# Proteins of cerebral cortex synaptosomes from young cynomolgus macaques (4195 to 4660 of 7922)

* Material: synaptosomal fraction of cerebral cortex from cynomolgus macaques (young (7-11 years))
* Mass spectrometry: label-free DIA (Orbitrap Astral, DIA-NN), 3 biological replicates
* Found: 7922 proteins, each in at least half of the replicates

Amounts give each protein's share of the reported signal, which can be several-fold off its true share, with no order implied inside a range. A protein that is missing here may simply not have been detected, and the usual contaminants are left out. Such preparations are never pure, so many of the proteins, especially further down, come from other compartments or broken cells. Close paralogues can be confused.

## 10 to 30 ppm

| Gene | Name |
| --- | --- |
| A0A2K5TZD4 | Tenascin XB |
| A0A2K5U0U5 | High mobility group protein B2 |
| A0A2K5U483 | Kinesin motor domain-containing protein |
| A0A2K5U693 | Receptor ligand binding region domain-containing protein |
| A0A2K5UPF0 | SEC7 domain-containing protein |
| A0A2K5UQK4 | Succinate dehydrogenase assembly factor 3 |
| A0A2K5V932 | Paraneoplastic antigen Ma-like N-terminal domain-containing protein |
| A0A2K5VAU4 | Coiled-coil domain-containing protein 25 |
| A0A2K5VEV8 | serine--tRNA ligase |
| A0A2K5VKM1 | Calcium-activated potassium channel BK alpha subunit domain-containing protein |
| A0A2K5W1Q2 | ubiquitinyl hydrolase 1 |
| A0A2K5W924 | Ras association (RalGDS/AF-6) and pleckstrin homology domains 1 |
| A0A2K5W9D6 | Zinc finger Ran-binding domain-containing protein 2 |
| A0A2K5W9Z3 | Cingulin |
| A0A2K5WAA5 | VWFA domain-containing protein |
| A0A2K5WDV9 | Phosphatidylinositol transfer protein membrane associated 2 |
| A0A2K5WL36 | Formiminotransferase N-terminal subdomain domain-containing protein |
| A0A2K5WSF8 | SHC-transforming protein 2 |
| A0A2K5X3H7 | Uncharacterized protein |
| A0A7N9CCF8 | Uncharacterized protein |
| A0A7N9CJ84 | PDZ domain-containing protein |
| A0A7N9D0E4 | Uncharacterized protein |
| A0A7N9D798 | INPP5B PH domain-containing protein |
| A0A7N9DF18 | peptidylprolyl isomerase |
| A0A7N9IGX1 | ATP synthase mitochondrial F1 complex assembly factor 2 |
| AAMP | Angio associated migratory cell protein |
| ABCA5 | ATP binding cassette subfamily A member 5 |
| ABCF2 | ATP binding cassette subfamily F member 2 |
| ACIN1 | Apoptotic chromatin condensation inducer 1 |
| ACOX3 | Acyl-coenzyme A oxidase |
| ADGRA1 | Adhesion G protein-coupled receptor A1 |
| AKAP1 | A-kinase anchoring protein 1 |
| ALKBH5 | RNA demethylase ALKBH5 |
| ALKBH8 | tRNA (carboxymethyluridine(34)-5-O)-methyltransferase ALKBH8 |
| AMACR | Alpha-methylacyl-CoA racemase |
| AMN1 | Antagonist of mitotic exit network 1 homolog |
| AMPD3 | AMP deaminase |
| ANGEL2 | Angel homolog 2 |
| ANKRD11 | Ankyrin repeat domain containing 11 |
| ANKRD40 | Ankyrin repeat domain 40 |
| ANO10 | Anoctamin |
| ANTXR1 | ANTXR cell adhesion molecule 1 |
| ANTXR2 | Anthrax toxin receptor |
| AP1S1 | Adaptor related protein complex 1 subunit sigma 1 |
| AP3B1 | AP-3 complex subunit beta |
| ARFGEF1 | ADP ribosylation factor guanine nucleotide exchange factor 1 |
| ARGLU1 | Arginine and glutamate rich 1 |
| ARHGEF6 | Rac/Cdc42 guanine nucleotide exchange factor 6 |
| ARL10 | ADP ribosylation factor like GTPase 10 |
| ARL5B | ADP ribosylation factor like GTPase 5B |
| ARPC1B | Actin-related protein 2/3 complex subunit |
| ASB1 | Ankyrin repeat and SOCS box containing 1 |
| ASIC1 | Acid sensing ion channel subunit 1 |
| ASIC2 | Acid sensing ion channel subunit 2 |
| ASPHD1 | Aspartate beta-hydroxylase domain containing 1 |
| ATF1 | cAMP-responsive element modulator |
| ATG2A | Autophagy related 2A |
| ATP13A1 | ATPase 13A1 |
| BAIAP3 | BAI1 associated protein 3 |
| BBS7 | Bardet-Biedl syndrome 7 |
| BICD1 | BICD cargo adaptor 1 |
| BIN3 | Bridging integrator 3 |
| BLOC1S2 | Biogenesis of lysosome-related organelles complex 1 subunit 2 |
| BLTP3A | Bridge-like lipid transfer protein family member 3A |
| BNIP3 | BCL2 interacting protein 3 |
| BZW2 | eIF5-mimic protein 1 |
| C1orf43 | Chromosome 1 open reading frame 43 |
| C1R | Complement C1r subcomponent |
| C5AR1 | C5a anaphylatoxin chemotactic receptor 1 |
| C8orf34 | Chromosome 8 open reading frame 34 |
| C9orf72 | C9orf72-SMCR8 complex subunit |
| CA14 | Carbonic anhydrase 14 |
| CACHD1 | Cache domain containing 1 |
| CALD1 | Caldesmon 1 |
| CASTOR2 | Cytosolic arginine sensor for mTORC1 subunit 2 |
| CBX3 | Chromobox 3 |
| CC2D1B | Coiled-coil and C2 domain containing 1B |
| CCDC9 | Coiled-coil domain containing 9 |
| CCNYL1 | Cyclin Y like 1 |
| CDC37L1 | Hsp90 co-chaperone Cdc37-like 1 |
| CDC42BPA | non-specific serine/threonine protein kinase |
| CDC5L | Cell division cycle 5 like |
| CDH6 | Cadherin-6 |
| CDH7 | Cadherin 7 |
| CDR2L | Cerebellar degeneration related protein 2 like |
| CDYL | Chromodomain Y like |
| CERT1 | Ceramide transfer protein |
| CHKB | ethanolamine kinase |
| CHMP3 | Charged multivesicular body protein 3 |
| CIAO3 | Cytosolic iron-sulfur assembly component 3 |
| CIC | Capicua transcriptional repressor |
| CLCN6 | Chloride channel protein |
| CLCN7 | Chloride voltage-gated channel 7 |
| CLEC3B | C-type lectin domain family 3 member B |
| CNOT4 | CCR4-NOT transcription complex subunit 4 |
| CNOT7 | CCR4-NOT transcription complex subunit 7 |
| CNOT9 | CCR4-NOT transcription complex subunit 9 |
| COBL | Cordon-bleu WH2 repeat protein |
| COMMD10 | COMM domain containing 10 |
| COPRS | Coordinator of PRMT5 and differentiation stimulator |
| COPS7B | COP9 signalosome subunit 7B |
| CORO6 | Coronin |
| CPEB3 | Cytoplasmic polyadenylation element binding protein 3 |
| CREG2 | Cellular repressor of E1A stimulated genes 2 |
| CRLF3 | Cytokine receptor like factor 3 |
| CSPG4 | Chondroitin sulfate proteoglycan 4 |
| CUEDC1 | CUE domain containing 1 |
| CYP27A1 | Cytochrome P450 family 27 subfamily A member 1 |
| CYP4X1 | Cytochrome P450 family 4 subfamily X member 1 |
| DAXX | Death domain-associated protein 6 |
| DCHS1 | Dachsous cadherin-related 1 |
| DCN | Decorin |
| DCTD | dCMP deaminase |
| DDX3Y | RNA helicase |
| DDX42 | RNA helicase |
| DENND10 | DENN domain containing 10 |
| DENND11 | DENN domain-containing protein 11 |
| DGKI | Diacylglycerol kinase |
| DISP2 | Dispatched RND transporter family member 2 |
| DNAAF10 | Nuclear nucleic acid-binding protein C1D |
| DNAJB6 | DnaJ homolog subfamily B member 6 |
| DNAJC7 | DnaJ heat shock protein family (Hsp40) member C7 |
| DPH2 | 2-(3-amino-3-carboxypropyl)histidine synthase subunit 2 |
| DRG2 | Developmentally-regulated GTP-binding protein 2 |
| DTX4 | E3 ubiquitin-protein ligase |
| ECM1 | Extracellular matrix protein 1 |
| EDEM3 | alpha-1,2-Mannosidase |
| EFTUD2 | 116 kDa U5 small nuclear ribonucleoprotein component |
| EGM_02856 | Rab-like protein 2B |
| EI24 | EI24 autophagy associated transmembrane protein |
| EIF2B1 | Translation initiation factor eIF2B subunit alpha |
| EIF2B5 | Translation initiation factor eIF2B subunit epsilon |
| EIF3M | Eukaryotic translation initiation factor 3 subunit M |
| EIF4A2 | Eukaryotic initiation factor 4A-II |
| EIF4A3 | Eukaryotic initiation factor 4A-III |
| EIF5A | Eukaryotic translation initiation factor 5A |
| ELAC1 | ElaC ribonuclease Z 1 |
| ELP4 | Elongator complex protein 4 |
| ELP5 | Elongator complex protein 5 |
| EMC4 | ER membrane protein complex subunit 4 |
| ENOSF1 | L-fuconate dehydratase |
| ENY2 | Transcription and mRNA export factor ENY2 |
| EOGT | EGF domain-specific O-linked N-acetylglucosamine transferase |
| EPB41 | Protein 4.1 |
| EPHB1 | receptor protein-tyrosine kinase |
| ERAL1 | GTPase Era, mitochondrial |
| ERICH3 | Glutamate rich 3 |
| ERMP1 | Endoplasmic reticulum metallopeptidase 1 |
| ETNPPL | Ethanolamine-phosphate phospho-lyase |
| EXOC6 | Exocyst complex component |
| F11R | Junctional adhesion molecule A |
| FAM131A | Family with sequence similarity 131 member A |
| FAM20B | FAM20B glycosaminoglycan xylosylkinase |
| FAM83D | Family with sequence similarity 83 member D |
| FAR1 | Fatty acyl-CoA reductase |
| FASTKD5 | FAST kinase domain-containing protein 5, mitochondrial |
| FBLL1 | Fibrillarin like 1 |
| FBXO6 | F-box protein 6 |
| FMNL1 | Formin like 1 |
| FNTB | Protein farnesyltransferase subunit beta |
| FOXJ3 | Forkhead box J3 |
| FOXO3 | Fork-head domain-containing protein |
| FTO | Alpha-ketoglutarate-dependent dioxygenase FTO |
| G7P0T3 | Tetraspanin 13 |
| GABARAPL1 | Gamma-aminobutyric acid receptor-associated protein-like 1 |
| GABRA4 | Gamma-aminobutyric acid type A receptor subunit alpha4 |
| GARNL3 | GTPase activating Rap/RanGAP domain like 3 |
| GID8 | GID complex subunit 8 homolog |
| GLMN | Glomulin, FKBP associated protein |
| GNA12 | G protein subunit alpha 12 |
| GORASP1 | Golgi reassembly stacking protein 1 |
| GPC6 | Glypican 6 |
| GPRASP2 | G protein-coupled receptor associated sorting protein 2 |
| GRIK2 | Glutamate receptor ionotropic, kainate 2 |
| GRK3 | G protein-coupled receptor kinase |
| GRWD1 | Glutamate-rich WD repeat-containing protein 1 |
| GSTM1 | Glutathione S-transferase Mu 1 |
| GTF2F2 | General transcription factor IIF subunit 2 |
| GTPBP3 | GTP binding protein 3, mitochondrial |
| GZMK | Granzyme K |
| HACE1 | E3 ubiquitin-protein ligase HACE1 |
| HACL1 | 2-hydroxyacyl-CoA lyase |
| HDAC4 | Histone deacetylase |
| HECTD3 | HECT domain E3 ubiquitin protein ligase 3 |
| HECW1 | HECT-type E3 ubiquitin transferase |
| HID1 | HID1 domain containing |
| HIF1AN | Hypoxia inducible factor 1 subunit alpha inhibitor |
| HMGN5 | High mobility group nucleosome binding domain 5 |
| HSD17B11 | Estradiol 17-beta-dehydrogenase 11 |
| HSD17B6 | Hydroxysteroid 17-beta dehydrogenase 6 |
| HSPBP1 | Hsp70-binding protein 1 |
| HSPG2 | Heparan sulfate proteoglycan 2 |
| HTATSF1 | HIV-1 Tat specific factor 1 |
| I7GDY8 | ACB domain-containing protein |
| IDNK | Gluconokinase |
| IDUA | Alpha-L-iduronidase |
| IFT74 | Intraflagellar transport 74 |
| IGF1R | Tyrosine-protein kinase receptor |
| IGHM | Immunoglobulin heavy constant mu |
| IL11RA | Galactose-1-phosphate uridylyltransferase |
| ILK | Integrin-linked protein kinase |
| INPP5F | Inositol polyphosphate-5-phosphatase F |
| IQCE | IQ motif containing E |
| IRS1 | Insulin receptor substrate 1 |
| ITGA3 | Integrin subunit alpha 3 |
| ITPK1 | Inositol-tetrakisphosphate 1-kinase |
| JCHAIN | Joining chain of multimeric IgA and IgM |
| KANK1 | KN motif and ankyrin repeat domains 1 |
| KAT7 | histone acetyltransferase |
| KBTBD3 | Kelch repeat and BTB domain containing 3 |
| KCNAB1 | Voltage-gated potassium channel subunit beta-1 |
| KCNH1 | Potassium voltage-gated channel subfamily H member 1 |
| KCNS1 | Potassium voltage-gated channel subfamily S member 1 |
| KCTD4 | Macaca fascicularis brain cDNA clone: QflA-18452, similar to human potassium channel tetramerisation domain containing 4(KCTD4), mRNA, RefSeq: NM_198404.1 |
| KIAA0930 | KIAA0930 |
| KIFC2 | Kinesin-like protein |
| KSR1 | Kinase suppressor of ras 1 |
| LAMC1 | Laminin subunit gamma 1 |
| LGI2 | Leucine rich repeat LGI family member 2 |
| LGI4 | Leucine rich repeat LGI family member 4 |
| LMAN2L | Lectin, mannose binding 2 like |
| LONRF2 | LON peptidase N-terminal domain and ring finger 2 |
| LRIG1 | Leucine rich repeats and immunoglobulin like domains 1 |
| LRRC8B | Leucine rich repeat containing 8 VRAC subunit B |
| LRRK1 | non-specific serine/threonine protein kinase |
| LRRN1 | Leucine rich repeat neuronal 1 |
| LTF | Lactotransferrin |
| LUC7L2 | RNA-binding protein Luc7-like |
| LUM | Lumican |
| LXN | Latexin |
| MACO1 | Macoilin |
| MAN2A2 | Alpha-mannosidase |
| MANBA | Beta-mannosidase |
| MAP3K5 | mitogen-activated protein kinase kinase kinase |
| MAP3K7 | Mitogen-activated protein kinase kinase kinase 7 |
| MAPK8IP1 | Mitogen-activated protein kinase 8 interacting protein 1 |
| MAST3 | non-specific serine/threonine protein kinase |
| MDGA2 | MAM domain containing glycosylphosphatidylinositol anchor 2 |
| MICU1 | Calcium uptake protein 1, mitochondrial |
| MINDY3 | Ubiquitin carboxyl-terminal hydrolase MINDY-3 |
| MORN4 | MORN repeat-containing protein 4 |
| MPV17L2 | Mpv17-like protein 2 |
| MRPL32 | Large ribosomal subunit protein bL32m |
| MRPL57 | Mitochondrial ribosomal protein L57 |
| MTCL1 | Microtubule crosslinking factor 1 |
| MTHFD2L | methenyltetrahydrofolate cyclohydrolase |
| MTO1 | 5-taurinomethyluridine-[tRNA] synthase subunit MTO1, mitochondrial |
| MTRFR | Mitochondrial translation release factor in rescue |
| MYH11 | Myosin-11 |
| NAA30 | N-alpha-acetyltransferase 30, NatC catalytic subunit |
| NAA38 | N-alpha-acetyltransferase 38, NatC auxiliary subunit |
| NACC1 | Nucleus accumbens associated 1 |
| NADK | NAD(+) kinase |
| NAPEPLD | N-acyl-phosphatidylethanolamine-hydrolyzing phospholipase D |
| NASP | Nuclear autoantigenic sperm protein |
| NAT14 | Probable N-acetyltransferase 14 |
| NAV3 | Neuron navigator 3 |
| NDUFAF8 | NADH:ubiquinone oxidoreductase complex assembly factor 8 |
| NECTIN2 | Nectin cell adhesion molecule 2 |
| NEK7 | NEK6-subfamily protein kinase |
| NF2 | NF2, moesin-ezrin-radixin like (MERLIN) tumor suppressor |
| NFAT5 | Nuclear factor of activated T cells 5 |
| NHSL2 | NHS like 2 |
| NRG3 | Neuregulin 3 |
| NRIP3 | Nuclear receptor interacting protein 3 |
| NT5M | 5',3'-nucleotidase, mitochondrial |
| NTMT1 | N-terminal Xaa-Pro-Lys N-methyltransferase 1 |
| NUDT6 | Nucleoside diphosphate-linked moiety X motif 6 |
| ODR4 | Protein odr-4 homolog |
| OPA3 | Outer mitochondrial membrane lipid metabolism regulator OPA3 |
| OPHN1 | Oligophrenin-1 |
| OSBPL6 | Oxysterol-binding protein |
| OSCP1 | Organic solute carrier partner 1 |
| OTUD4 | ubiquitinyl hydrolase 1 |
| PANK1 | Pantothenate kinase 1 |
| PCYT1B | choline-phosphate cytidylyltransferase |
| PDE8B | Phosphodiesterase |
| PDLIM1 | PDZ and LIM domain 1 |
| PDZD2 | PDZ domain containing 2 |
| PDZRN3 | PDZ domain containing ring finger 3 |
| PEAK1 | Pseudopodium enriched atypical kinase 1 |
| PET100 | PET100 cytochrome c oxidase chaperone |
| PGAM2 | Phosphoglycerate mutase |
| PHLDB1 | Pleckstrin homology like domain family B member 1 |
| PIGS | Phosphatidylinositol glycan anchor biosynthesis class S |
| PIK3R4 | non-specific serine/threonine protein kinase |
| PIN4 | Peptidyl-prolyl cis-trans isomerase |
| PLA2G15 | Lysosomal phospholipase A and acyltransferase |
| PLAAT3 | Phospholipase A and acyltransferase 3 |
| PLEKHO1 | Pleckstrin homology domain-containing family O member 1 |
| PMCH | Pro-MCH |
| PNMA1 | PNMA family member 1 |
| PNN | Pinin |
| PODXL2 | Podocalyxin like 2 |
| POLDIP3 | DNA polymerase delta interacting protein 3 |
| POLR1C | DNA-directed RNA polymerases I and III subunit RPAC1 |
| POLR2C | RNA polymerase II subunit C |
| POMT2 | Dolichyl-phosphate-mannose--protein mannosyltransferase |
| PPP1R11 | E3 ubiquitin-protein ligase PPP1R11 |
| PPP1R18 | Protein phosphatase 1 regulatory subunit 18 |
| PPP1R1A | Protein phosphatase 1 regulatory subunit 1A |
| PPP3CC | Serine/threonine-protein phosphatase |
| PPP4R4 | Protein phosphatase 4 regulatory subunit 4 |
| PRICKLE2 | Prickle planar cell polarity protein 2 |
| PRKAB2 | Protein kinase AMP-activated non-catalytic subunit beta 2 |
| PRMT8 | Protein arginine methyltransferase 8 |
| PRRC2B | Proline rich coiled-coil 2B |
| PTBP2 | Polypyrimidine tract binding protein 2 |
| PTP4A1 | Protein tyrosine phosphatase type IVA 1 |
| PTPRM | protein-tyrosine-phosphatase |
| PXK | PX domain containing serine/threonine kinase like |
| Q4R580 | Ubiquitin-ribosomal protein eS31 fusion protein |
| QSOX2 | Sulfhydryl oxidase |
| R3HDM1 | R3H domain containing 1 |
| RAB11A | Ras-related protein Rab-11A |
| RAB28 | Ras-related protein Rab-28 |
| RAB3D | Ras-related protein Rab-3 |
| RAPGEF1 | Rap guanine nucleotide exchange factor 1 |
| RASAL1 | RAS protein activator like 1 |
| RBFA | Ribosome binding factor A |
| RBFOX3 | RNA binding protein fox-1 homolog 3 |
| RBKS | Ribokinase |
| RBM25 | RNA binding motif protein 25 |
| RBM26 | RNA binding motif protein 26 |
| RCAN2 | Calcipressin-2 |
| RCC2 | Regulator of chromosome condensation 2 |
| RETSAT | All-trans-retinol 13,14-reductase |
| RFK | riboflavin kinase |
| RGMA | Repulsive guidance molecule A |
| RGS19 | Regulator of G-protein signaling 19 |
| RHBDD2 | Rhomboid domain containing 2 |
| RILPL1 | Rab interacting lysosomal protein like 1 |
| RIMS4 | Regulating synaptic membrane exocytosis 4 |
| RMND5A | RING-type E3 ubiquitin transferase |
| RNASE6 | Ribonuclease K6 |
| RNF123 | RING-type E3 ubiquitin transferase |
| RNF181 | E3 ubiquitin-protein ligase RNF181 |
| RNMT | mRNA cap guanine-N(7) methyltransferase |
| ROCK1 | Rho-associated protein kinase |
| RPS6KC1 | non-specific serine/threonine protein kinase |
| RRM1 | Ribonucleoside-diphosphate reductase |
| RTN2 | Reticulon |
| RUFY1 | RUN and FYVE domain containing 1 |
| RUNDC3B | RUN domain-containing protein 3B |
| SAP18 | Histone deacetylase complex subunit SAP18 |
| SASH1 | SAM and SH3 domain containing 1 |
| SATB2 | DNA-binding protein SATB |
| SCRN3 | Secernin 3 |
| SDHAF4 | Succinate dehydrogenase assembly factor 4, mitochondrial |
| SDK1 | Sidekick cell adhesion molecule 1 |
| SEC11A | Signal peptidase complex catalytic subunit SEC11 |
| SELENOO | Selenoprotein O |
| SEMA4F | Ssemaphorin 4F |
| SGCD | Sarcoglycan delta |
| SGCE | Epsilon-sarcoglycan |
| SGSH | N-sulfoglucosamine sulfohydrolase |
| SH3BP5L | SH3 domain-binding protein 5 |
| SH3D19 | SH3 domain containing 19 |
| SIDT2 | SID1 transmembrane family member 2 |
| SIKE1 | Suppressor of IKBKE 1 |
| SLAIN1 | SLAIN motif family member 1 |
| SLC12A9 | Solute carrier family 12 member 9 |
| SLC25A51 | Solute carrier family 25 member 52 |
| SLC2A5 | Solute carrier family 2, facilitated glucose transporter member 5 |
| SLC39A6 | Zinc transporter ZIP6 |
| SLC45A1 | Solute carrier family 45 member 1 |
| SLC6A9 | Transporter |
| SLC7A1 | Solute carrier family 7 member 1 |
| SLC9B2 | Solute carrier family 9 member B2 |
| SLITRK3 | SLIT and NTRK like family member 3 |
| SMARCC1 | SWI/SNF related, matrix associated, actin dependent regulator of chromatin subfamily c member 2 |
| SMARCC2 | SWI/SNF related, matrix associated, actin dependent regulator of chromatin subfamily c member 2 |
| SMCHD1 | Structural maintenance of chromosomes flexible hinge domain containing 1 |
| SMYD2 | N-lysine methyltransferase SMYD2 |
| SMYD5 | Histone-lysine N-trimethyltransferase SMYD5 |
| SNN | Stannin |
| SNTB1 | Syntrophin beta 1 |
| SNW1 | SNW domain-containing protein 1 |
| SNX11 | Sorting nexin 11 |
| SNX32 | Sorting nexin |
| SON | SON DNA and RNA binding protein |
| SPAG9 | Sperm associated antigen 9 |
| SPATA2 | Spermatogenesis associated 2 |
| SPCS2 | Signal peptidase complex subunit 2 |
| SPG21 | Maspardin |
| SPHK2 | Sphingosine kinase 2 |
| SPRED2 | Sprouty-related, EVH1 domain-containing protein 2 |
| SPRYD3 | SPRY domain containing 3 |
| SRPRA | SRP receptor subunit alpha |
| SRSF4 | Serine and arginine rich splicing factor 4 |
| STARD9 | StAR related lipid transfer domain containing 9 |
| STK11 | non-specific serine/threonine protein kinase |
| STK3 | Serine/threonine kinase 3 |
| STMN4 | Stathmin-4 |
| SUCO | SUN domain containing ossification factor |
| TAB3 | Mitogen-activated protein kinase kinase kinase 7-interacting protein 3 |
| TAC1 | Protachykinin-1 |
| TAOK1 | non-specific serine/threonine protein kinase |
| TAPT1 | Transmembrane anterior posterior transformation 1 |
| TATDN3 | TatD DNase domain containing 3 |
| TBC1D5 | TBC1 domain family member 5 |
| TBK1 | TANK binding kinase 1 |
| TDP2 | Tyrosyl-DNA phosphodiesterase 2 |
| TESC | Calcineurin B homologous protein 3 |
| TEX2 | Testis expressed 2 |
| TFB1M | Dimethyladenosine transferase 1, mitochondrial |
| TFCP2 | Transcription factor CP2 |
| TFE3 | Transcription factor binding to IGHM enhancer 3 |
| TGFBRAP1 | Transforming growth factor beta receptor associated protein 1 |
| THRAP3 | Thyroid hormone receptor associated protein 3 |
| TLCD4 | TLC domain containing 4 |
| TMCC1 | Transmembrane and coiled-coil domain family 1 |
| TMCO1 | Calcium load-activated calcium channel |
| TMED8 | Transmembrane p24 trafficking protein family member 8 |
| TMEM165 | GDT1 family protein |
| TMEM178B | Transmembrane protein 178B |
| TMEM184C | Transmembrane protein 184C |
| TMEM192 | Transmembrane protein 192 |
| TMEM256 | Transmembrane protein 256 |
| TMEM38A | Trimeric intracellular cation channel type A |
| TMEM51 | Transmembrane protein 51 |
| TMPPE | Transmembrane protein with metallophosphoesterase domain |
| TMUB1 | Transmembrane and ubiquitin-like domain-containing protein 1 |
| TMUB2 | Transmembrane and ubiquitin like domain containing 2 |
| TNFAIP3 | Tumor necrosis factor alpha-induced protein 3 |
| TNIP1 | TNFAIP3 interacting protein 1 |
| TP53BP1 | Tumor protein p53 binding protein 1 |
| TRAK1 | Trafficking kinesin protein 1 |
| TRAPPC12 | Trafficking protein particle complex subunit 12 |
| TRAPPC5 | Trafficking protein particle complex subunit 5 |
| TRMT5 | tRNA (guanine(37)-N(1))-methyltransferase |
| TRUB2 | TruB pseudouridine synthase family member 2 |
| TUSC3 | Tumor suppressor candidate 3 |
| UBE2F | UBC core domain-containing protein |
| UBE2Q1 | Ubiquitin conjugating enzyme E2 Q1 |
| UBR7 | Ubiquitin protein ligase E3 component n-recognin 7 |
| UCK1 | Uridine-cytidine kinase 1 |
| UCKL1 | Uridine-cytidine kinase |
| UPRT | Uracil phosphoribosyltransferase homolog |
| URI1 | URI1 prefoldin like chaperone |
| USP19 | ubiquitinyl hydrolase 1 |
| UXS1 | UDP-glucuronic acid decarboxylase 1 |
| VASP | Vasodilator stimulated phosphoprotein |
| VLDLR | Very low density lipoprotein receptor |
| VPS37B | VPS37B subunit of ESCRT-I |
| VPS41 | Vacuolar protein sorting-associated protein 41 homolog |
| WASHC5 | WASH complex subunit 5 |
| WBP11 | WW domain binding protein 11 |
| WDR20 | WD repeat domain 20 |
| WDR82 | WD repeat domain 82 |
| WNT10B | Protein Wnt |
| WWC1 | WW and C2 domain containing 1 |
| YARS2 | Tyrosine--tRNA ligase |
| YIF1B | Protein YIF1 |
| YIPF3 | Protein YIPF3 |
| YTHDF3 | YTH domain-containing family protein |
| ZBTB8OS | Protein archease |
| ZC3H7B | Zinc finger CCCH-type containing 7B |
| ZCCHC24 | Zinc finger CCHC domain-containing protein 24 |
| ZDHHC17 | Palmitoyltransferase |
| ZDHHC20 | Palmitoyltransferase |
| ZER1 | Zyg-11 related cell cycle regulator |
| ZFAND5 | Zinc finger AN1-type containing 5 |
| ZFYVE28 | Zinc finger FYVE-type containing 28 |
| ZMPSTE24 | CAAX prenyl protease |
| ZNF704 | Zinc finger protein 704 |